Homo sapiens MICOS10 (MICOS complex subunit MIC10)

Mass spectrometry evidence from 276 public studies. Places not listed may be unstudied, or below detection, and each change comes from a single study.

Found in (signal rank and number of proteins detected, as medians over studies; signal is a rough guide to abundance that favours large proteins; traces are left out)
• interventricular septum | no. 320 of 5400 (1 study)
• thoracic aorta | no. 730 of 6800 (1 study)
• CD4+ CAR-T cells | no. 740 of 5100 (1 study)
• heart | no. 900 of 4200 (3 studies, 640 to 1000)
• rectal cancer | no. 880 of 4000 (1 study)
• hepatocyte spheroids | no. 850 of 3700 (1 study)
• left ventricle | no. 980 of 4700 (4 studies, 690 to 1900)
• jejunal enterocytes | no. 1100 of 6200 (1 study)
• cardiac organoids | no. 1200 of 6600 (1 study)
• RH36 cells | no. 1000 of 4300 (1 study)
• skin organoid epidermis | no. 1300 of 7100 (1 study)
• iPSC-derived cardiomyocytes | no. 1200 of 6000 (3 studies, 200 to 4200)
• patient-derived glioblastoma cells | no. 1100 of 4100 (1 study)
• DAOY cells | no. 1400 of 7000 (1 study)
• EBC-1 cells | no. 1500 of 7100 (1 study)
• jejunal mucosa | no. 1500 of 6400 (1 study)
• iPSC-derived microglia | no. 1000 of 3100 (3 studies, 840 to 2000)
• iPSC-derived macrophages | no. 1800 of 9100 (1 study)
• SCC-25 cells | no. 1100 of 3300 (1 study)
• THP-1 macrophages | no. 1400 of 5500 (3 studies, 420 to 3300)
• left atrium | no. 1400 of 5300 (1 study)
• NCI-H2030 cells | no. 1500 of 5600 (2 studies, 1400 to 1500)
• LPS141 cells | no. 1600 of 6600 (1 study)
• microglia | no. 1700 of 7200 (1 study)
• sperm | no. 1400 of 5000 (5 studies, 220 to 2200)
• HSC-6 cells | no. 1200 of 3200 (1 study)
• U251 cells | no. 1700 of 6600 (2 studies, 500 to 2900)
• pancreatic duct-like organoids | no. 1400 of 4200 (1 study)
• CD4+ T cells | no. 1800 of 7700 (2 studies, 1300 to 2400)
• DLD-1 cells | no. 2000 of 8900 (3 studies, 2000 to 6500)
• blood outgrowth endothelial cells | no. 2000 of 8300 (1 study)
• MIA PaCa-2 cells | no. 1800 of 6800 (3 studies, 930 to 4500)
• RPE-1 cells | no. 1500 of 4600 (1 study)
• diffuse intrinsic pontine glioma cells | no. 1300 of 3300 (1 study)
• THP-1 cells (Homo sapiens with Semliki Forest virus) | no. 1600 of 4900 (1 study)
• soleus muscle | no. 1700 of 5800 (1 study)
• myocardium | no. 1200 of 2800 (1 study)
• skeletal muscle fibers | no. 1100 of 2300 (2 studies, 980 to 1200)
• endothelial colony forming cells | no. 2100 of 8300 (1 study)
• HSMM-C3 cells | no. 1500 of 4100 (1 study)
• jejunal enteroids | no. 1900 of 6700 (1 study)
• skin-derived mast cells | no. 1500 of 4100 (1 study)
• liver sinusoidal endothelial cells | no. 2000 of 6800 (1 study)
• lung endothelial cells | no. 2200 of 8500 (1 study)
• CuFi-5 cells | no. 1500 of 3700 (1 study)
• hepatocytes | no. 1500 of 3800 (6 studies, 740 to 2300)
• hepatic stellate cells | no. 2000 of 6400 (1 study)
• HT-1080 cells | no. 2100 of 6900 (2 studies, 880 to 3300)
• KGN cells | no. 1700 of 4600 (2 studies, 1100 to 2300)
• SK-MEL-2 cells | no. 2000 of 6600 (1 study)
• skeletal muscle | no. 1200 of 2100 (8 studies, middle half 770 to 1300)
• colorectal tumor | no. 2000 of 6300 (2 studies, 1600 to 2500)
• cardiac endothelial cells | no. 2400 of 8400 (1 study)
• glioblastoma cells | no. 2200 of 6900 (2 studies, 1400 to 3000)
• liver endothelial cells | no. 2400 of 8400 (1 study)
• HFF-1 cells (Homo sapiens with Monkeypox virus) | no. 1500 of 3000 (1 study)
• monocyte-derived macrophages | no. 2000 of 5700 (3 studies, 2000 to 3600)
• kidney endothelial cells | no. 2500 of 8500 (1 study)
• aortic endothelial cells | no. 2500 of 8600 (1 study)
• liver spheroids | no. 2100 of 5900 (1 study)
• brain endothelial cells | no. 2500 of 8500 (1 study)
• peripheral blood AML blasts | no. 2100 of 5500 (1 study)
• MDA-MB-231 cells | no. 2200 of 6000 (6 studies, 1800 to 4000)
• prostate cancer organoids | no. 2400 of 7100 (1 study)
• cultured cancer cells | no. 2700 of 8300 (1 study)
• SUM159PT cells | no. 2200 of 5400 (2 studies, 1500 to 2900)
• HK-2 cells (Homo sapiens with Severe acute respiratory syndrome coronavirus 2) | no. 1900 of 4300 (1 study)
• cerebellum | no. 1700 of 3300 (2 studies, 1100 to 2300)
• differentiated neurons | no. 1700 of 3200 (1 study)
• HepaRG cells | no. 1400 of 2400 (1 study)
• SK-MEL-28 cells | no. 1700 of 3100 (1 study)
• right atrium | no. 2200 of 5200 (2 studies, 1500 to 2800)
• HEK293 cells | no. 2500 of 7100 (15 studies, middle half 1900 to 3500)
• MelJuso cells | no. 1800 of 3400 (1 study)
• PSN1 cells | no. 2900 of 8900 (1 study)
• stem cell-derived cardiomyocyte aggregates | no. 1900 of 4000 (1 study)
• kidney | no. 1700 of 3000 (2 studies, 1600 to 1900)
• peripheral blood leukemia cells | no. 2400 of 5600 (3 studies, 1900 to 2700)
• embryoid bodies | no. 3100 of 9500 (1 study)
• AGS cells | no. 2300 of 5300 (3 studies, 1800 to 4800)
• Ewing sarcoma cells | no. 2700 of 7300 (1 study)
• MCF-7 cells | no. 2700 of 6800 (4 studies, 2000 to 4800)
• cerebral cortex | no. 2200 of 4700 (4 studies, 1600 to 4200)
• neuroepithelial stem cells | no. 1900 of 3200 (1 study)
• mesenchymal stem cells | no. 2900 of 7500 (1 study)
• bronchial epithelial cells | no. 2500 of 5500 (1 study)
• high-grade glioma | no. 2300 of 4600 (1 study)
• bronchial epithelial cells (Homo sapiens with Severe acute respiratory syndrome coronavirus 2) | no. 2500 of 5400 (1 study)
• HepG2 cells | no. 3200 of 8500 (3 studies, 2200 to 6500)
• Huh7 cells (Homo sapiens with Severe acute respiratory syndrome coronavirus 2) | no. 2200 of 4200 (1 study)
• memory T cells | no. 2600 of 5500 (1 study)
• primary hepatocytes | no. 2500 of 4900 (3 studies, 1000 to 3000)
• kidney cortex | no. 2400 of 4600 (2 studies, 1400 to 3500)
• A549 cells (Homo sapiens with Influenza A virus) | no. 3300 of 8600 (1 study)
• K562 cells | no. 2800 of 5900 (7 studies, 870 to 4900)
• AML blasts | no. 2600 of 5000 (1 study)
• MV4-11 cells | no. 3100 of 6900 (2 studies, 1400 to 4800)
• hippocampal graft (Homo sapiens with Mus musculus) | no. 3200 of 7600 (1 study)
• H4 neuroglioma cells | no. 2200 of 3500 (1 study)
• SW480 cells | no. 3400 of 8200 (4 studies, 1400 to 4300)
• cultured adipocytes | no. 2900 of 6000 (1 study)
• cortical organoids | no. 3000 of 6100 (1 study)
• enteroids | no. 3100 of 6300 (1 study)
• renal proximal tubular epithelial cells (Homo sapiens with BK polyomavirus) | no. 3100 of 6400 (1 study)
• SK-N-SH cells (Homo sapiens with Severe acute respiratory syndrome coronavirus 2) | no. 2700 of 4600 (1 study)
• bronchial epithelial cells (Homo sapiens with Severe acute respiratory syndrome-related coronavirus) | no. 2900 of 5400 (1 study)
• synovial fibroblasts | no. 3000 of 6000 (1 study)
• HEK293T cells | no. 3100 of 6100 (6 studies, 1200 to 4600)
• A549 cells | no. 3300 of 6800 (6 studies, 2000 to 5300)
• AC16 cells (Homo sapiens with Severe acute respiratory syndrome coronavirus 2) | no. 2600 of 4400 (1 study)
• ovarian tumor | no. 3300 of 6800 (2 studies, 3000 to 3600)
• iPSC-derived astrocytes | no. 3100 of 6000 (2 studies, 1900 to 4300)
• HAP1 cells | no. 3700 of 8200 (2 studies, 2600 to 4800)
• HMC3 cells | no. 3700 of 8100 (2 studies, 2400 to 4900)
• LUHMES cells | no. 2800 of 4700 (2 studies, 2100 to 3600)
• right atrial appendage | no. 2600 of 3900 (1 study)
• Caco-2 cells | no. 3000 of 5200 (1 study)
• valve interstitial cells | no. 3600 of 7600 (1 study)
• RD cells | no. 3700 of 7700 (2 studies, 1600 to 5900)
• naive T cells | no. 3100 of 5400 (1 study)
• SK-OV-3 cells | no. 3000 of 4800 (1 study)
• 22Rv1 cells | no. 3300 of 6000 (2 studies, 3100 to 3500)
• renal proximal tubular epithelial cells | no. 3400 of 6400 (1 study)
• liver | no. 3400 of 6300 (4 studies, 1300 to 3600)
• HL-60 cells | no. 3300 of 5700 (1 study)
• brain microvascular endothelial cells | no. 3500 of 6500 (2 studies, 2600 to 4400)
• SK-N-BE(2) cells | no. 3400 of 6000 (1 study)
• HEK293 Flp-In cells | no. 4000 of 8400 (1 study)
• BLM cells | no. 3900 of 7700 (1 study)
• dermal fibroblasts | no. 3300 of 5400 (4 studies, 1900 to 4800)
• A375 cells | no. 3500 of 6000 (7 studies, 1300 to 4800)
• GAMG cells | no. 3800 of 7400 (1 study)
• U-87 MG cells | no. 3900 of 7400 (1 study)
• Jurkat cells | no. 4000 of 7500 (4 studies, 2100 to 5700)
• OVCAR-8 cells | no. 3600 of 6000 (1 study)
• HUVEC | no. 4400 of 8900 (2 studies, 2600 to 6100)
• foreskin fibroblasts | no. 4000 of 7200 (1 study)
• vertebra | no. 3500 of 5700 (1 study)
• KM12 cells | no. 3800 of 6700 (1 study)
• bone marrow mesenchymal stromal cells | no. 3600 of 5800 (1 study)
• A549-ACE2 cells | no. 3400 of 5100 (1 study)
• SCaBER cells | no. 3500 of 5400 (1 study)
• PC-3 cells | no. 4000 of 7200 (2 studies, 3900 to 4200)
• NCI-H1975 cells | no. 4200 of 7900 (1 study)
• OECM-1 cells | no. 3900 of 6700 (1 study)
• AMO-1 cells | no. 3500 of 5300 (1 study)
• ME-1 cells | no. 3600 of 5800 (1 study)
• iPSC-derived neurons | no. 4000 of 6900 (3 studies, 890 to 4500)
• OCI-AML2 cells | no. 3800 of 6100 (1 study)
• Caco-2 cells (Homo sapiens with Severe acute respiratory syndrome coronavirus 2) | no. 3400 of 4900 (1 study)
• CD34+ hematopoietic stem/progenitor cells | no. 4100 of 7000 (1 study)
• skull | no. 3500 of 5100 (1 study)
• NB4 cells | no. 3800 of 6000 (1 study)
• PLB-985 cells | no. 3800 of 5900 (1 study)
• TT cells | no. 4500 of 8100 (1 study)
• HFFF2 cells (Homo sapiens with Human betaherpesvirus 5) | no. 4100 of 6800 (1 study)
• A549-ACE2 cells (Homo sapiens with Severe acute respiratory syndrome coronavirus 2) | no. 3600 of 5200 (1 study)
• SK-MEL-147 cells | no. 4500 of 8000 (1 study)
• HCT116 cells | no. 4500 of 8100 (4 studies, 3000 to 4600)
• CD8+ CAR-T cells | no. 4000 of 6400 (1 study)
• MD55A3 cells | no. 4500 of 7700 (1 study)
• Panc-1 cells | no. 4500 of 7800 (3 studies, 1400 to 5000)
• HFFF2 cells | no. 4200 of 6700 (1 study)
• SH-SY5Y cells | no. 4700 of 8400 (6 studies, 1400 to 6100)
• luminal progenitor cells | no. 3900 of 5800 (1 study)
• MM.1S cells | no. 4300 of 6800 (2 studies, 3200 to 5400)
• fibroblasts (Homo sapiens with human cytomegalovirus) | no. 4200 of 6600 (1 study)
• RKO cells | no. 4400 of 7300 (2 studies, 4200 to 4700)
• KG-1 cells | no. 4000 of 6000 (1 study)
• HT-29 cells | no. 5100 of 9400 (2 studies, 4100 to 6100)
• Huh7 cells | no. 5000 of 9000 (2 studies, 3300 to 6700)
• organotypic epidermis | no. 4300 of 6700 (1 study)
• SW620 cells | no. 4700 of 7900 (1 study)
• trophectoderm-like cells | no. 5000 of 8600 (1 study)
• embryonic stem cells | no. 5300 of 9000 (3 studies, 600 to 5700)
• induced pluripotent stem cells | no. 5000 of 7900 (3 studies, 2600 to 5900)
• iPSC-derived cardiac cells | no. 4700 of 6800 (1 study)
• SW1463 cells | no. 5300 of 8600 (1 study)
• A431 cells | no. 5200 of 8000 (2 studies, 5100 to 5300)
• KYSE-270 cells | no. 5600 of 8300 (1 study)
• OVCAR-3 cells | no. 5800 of 8700 (2 studies, 5000 to 6600)
• T-REx-293 cells | no. 6000 of 8900 (1 study)

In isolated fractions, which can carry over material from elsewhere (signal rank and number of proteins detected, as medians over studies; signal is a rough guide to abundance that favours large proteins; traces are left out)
• induced pluripotent stem cells, mitochondria-enriched membranes | no. 110 of 3300 (1 study)
• SK-N-AS cells, plasma membrane | no. 250 of 4400 (1 study)
• K562 cells, mitochondria insoluble fraction | no. 200 of 2700 (1 study)
• MDA-MB-231 cells, membranes | no. 420 of 4300 (1 study)
• fibroblasts, mitochondria-enriched membranes | no. 410 of 3100 (1 study)
• K562 cells, mitochondria | no. 460 of 3100 (1 study)
• SH-SY5Y cells, plasma membrane | no. 600 of 4600 (1 study)
• HCT116 cells, mitochondria | no. 460 of 2700 (1 study)
• HEK293T cells, mitochondria | no. 480 of 2900 (1 study)
• umbilical vein endothelial cells, mitochondria | no. 580 of 2900 (1 study)
• neuroblastoma xenograft, plasma membrane | no. 750 of 4400 (1 study)
• K562 cells, mitochondria soluble fraction | no. 540 of 2200 (1 study)
• retina, lysis buffer extract | no. 870 of 4400 (1 study)
• SK-N-BE(2)-C cells, plasma membrane | no. 1000 of 4900 (1 study)
• NBL-S cells, plasma membrane | no. 1000 of 4800 (1 study)
• HEK293 cells, mitochondria | no. 800 of 2900 (3 studies, 530 to 810)
• 16HBE14o- cells, microvesicles | no. 930 of 3800 (1 study)
• IMR-5 cells, plasma membrane | no. 1100 of 4500 (1 study)
• cerebral cortex, microvessels | no. 1400 of 6100 (1 study)
• angular gyrus, Sarkosyl-soluble fraction | no. 1200 of 4000 (1 study)
• brain white matter, myelin | no. 1300 of 4600 (1 study)
• NB-EBC1 cells, plasma membrane | no. 1500 of 5000 (1 study)
• glioblastoma cells, mitochondria-associated membranes | no. 1800 of 7500 (1 study)

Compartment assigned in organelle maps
• mitochondrion | HEK293 cells, iNeurons

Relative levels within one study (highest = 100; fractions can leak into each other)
• ME-1 cells 100, HL-60 cells 74, OCI-AML2 cells 47, NB4 cells 42, down to PL-21 cells 24
• TT cells 100, KYSE-270 cells 32, SU.86.86 cells 23, COR-L24 cells 22
• PLC/PRF/5 cells 100, SNU-387 cells 96, Hep3B cells 80, HLF cells 79, down to HuH-1 cells 43
• PLC/PRF/5 cells 100, SNU-387 cells 96, PH5CH-LTm cells 93, PH5CM-LTb1 cells 81, down to HuH-1 cells 44
• astrocytes membranes 100, GIN28 cells membranes 81, GIN8 cells membranes 41, GIN31 cells membranes 32

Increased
• 1 µM Compound X (18 h) vs DMSO vehicle — primary human intrahepatic cholangiocytes grown in culture — 1.9x (n=3)
• 3 µM Compound X (18 h) vs DMSO vehicle — primary human intrahepatic cholangiocytes grown in culture — 2.2x (n=3)
• 17-AAG vs DMSO, in CHIP knockout cells — human cultured cell line — 1.7x (n=3)
• 30 days of differentiation vs undifferentiated stem cells — human neocortex-derived neuroepithelial stem cell cultures — 1.8x (n=3)
• 60 days of differentiation vs undifferentiated stem cells — human neocortex-derived neuroepithelial stem cell cultures — 2.6x (n=3)
• 90 days of differentiation vs undifferentiated stem cells — human neocortex-derived neuroepithelial stem cell cultures — 2.9x (n=3)
• 120 days of differentiation vs undifferentiated stem cells — human neocortex-derived neuroepithelial stem cell cultures — 2.5x (n=2)
• rosiglitazone vs solvent control — adipocytes differentiated in culture from stromal vascular fraction cells of human subcutaneous adipose tissue — 4.5x (n=7)
• gefitinib-resistant HCC827/GR vs parental HCC827 — human HCC827 lung adenocarcinoma cells — 1.6x (n=3)
• narciclasine (24 h) vs DMSO — human HMC3 microglial cells — 1.5x (n=3)
• aortic valve stenosis vs mitral valve regurgitation — left ventricular myocardial tissue of human adults — 2.2x (n=17)
• long-term estrogen-deprived (LTED) vs parental, both serum-starved and unstimulated — human MCF7 breast cancer cells — 1.6x (n=3)
• tamoxifen-resistant (TAMR) vs parental, both serum-starved and unstimulated — human MCF7 breast cancer cells — 1.8x (n=3)
• long-term estrogen-deprived (LTED) cells in their own estrogen-free medium vs parental cells in normal medium — human MCF7 breast cancer cells — 1.9x (n=3)
• tamoxifen-resistant (TAMR) cells with 4-hydroxytamoxifen vs parental cells in normal medium — human MCF7 breast cancer cells — 1.8x (n=3)
• long-term estrogen deprivation vs parental regular medium — human MCF7 breast cancer cells — 1.5x (n=3)
• formalin-fixed paraffin-embedded vs fresh frozen preservation — WHO grade I meningioma tumour tissue from patients — 2.8x (n=8)
• crenolanib plus HPI-1 combination vs DMSO control — human MOLM-14 acute myeloid leukemia cells — 1.3x (n=3)
• RMC-7977 (168 h) vs DMSO — human PANC-1 pancreatic cancer cells — 1.9x (n=3)
• 10 µM TCBPS vs DMSO (8 days) — in vitro differentiated human SGBS adipocytes — 1.8x (n=4)
• CDS2 knockout vs control sgRNA — human SK-MEL-2 melanoma cells — 1.7x (n=4)
• MVA infection (12 h) vs mock-infected (12 h) — PMA-differentiated human THP-1 macrophages — 1.4x (n=2)
• EL133 vs DMSO — human U2OS cells — 1.8x (n=4)
• Bardoxolone vs DMSO — human U2OS cells — 1.8x (n=4)

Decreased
• NS1 G184R vs NS1 G184 virus (dsRNA-binding mutant, F103/M106 background) — human A549 cells — 1.6x (n=6)
• p53 and p62 double knockdown vs control shRNA — cultured human cancer cells carrying mutant p53 R273H — 1.8x (n=2)
• embryoid bodies vs iPSCs — embryoid bodies differentiated from human hi12 iPSCs vs human hi12 induced pluripotent stem cells — 1.3x (n=3)
• LNCaP prostate cancer cells vs benign RWPE-1 cells, both in MEM — human LNCaP prostate cancer cells vs human RWPE-1 benign prostate epithelial cells — 2.6x (n=3)
• day 15 of differentiation vs day 0, wild type — human LUHMES cells differentiated towards neurons in culture — 1.9x (n=3)
• NEDD4 siRNA knockdown vs control siRNA — human MDA-MB-231 breast cancer cells — 1.4x (n=3)
• temozolomide for 6 days vs untreated — human U251 glioblastoma cells under continuous temozolomide treatment — 13x (n=5)
• temozolomide for 10 days vs untreated — human U251 glioblastoma cells under continuous temozolomide treatment — 2.5x (n=5)

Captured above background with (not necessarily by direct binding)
• RP11-433J24.5 microprotein pull-down vs FLAG control — anti-FLAG pull-downs from human cells expressing FLAG-tagged constructs — quantified only in RP11-433J24.5 bait (n=3)
• TOMM22-FLAG pull-down vs empty vector pull-down — anti-FLAG pull-downs from mitochondria of human HEK293T cells — 5.9x (n=4)
• TOMM22-FLAG pull-down vs empty vector pull-down, both after tBu-PhoX crosslinking — anti-FLAG pull-downs from mitochondria of human HEK293T cells — quantified only in TOMM22-FLAG crosslinked (n=5)

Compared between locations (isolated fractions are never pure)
• blood outgrowth endothelial cells vs umbilical vein endothelial cells, both untreated — Homo sapiens — 1.7x higher (n=3)
• cultured fibroblasts vs cultured keratinocytes — Homo sapiens — 3.7x lower (n=5)
• liver sinusoidal endothelial cells vs hepatocytes — Homo sapiens — 2x lower (n=3)
• nucleus vs whole cell input — human neural stem cells — 1.5x lower (n=4)